## LD12265p (Snx21) in Drosophila melanogaster

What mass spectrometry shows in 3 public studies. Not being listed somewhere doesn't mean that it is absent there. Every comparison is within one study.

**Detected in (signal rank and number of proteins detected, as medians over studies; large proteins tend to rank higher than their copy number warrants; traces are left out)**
- prepupa | rank 3300 of 6900 (1 study)

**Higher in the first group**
- indirect flight muscles of adult Drosophila melanogaster; salm knockdown vs wild type: 3.8x (n=2)

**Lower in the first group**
- whole third instar Drosophila melanogaster larvae; heterozygous atg2 mutation vs mtDNA mutator alone: 1.6x (n=4)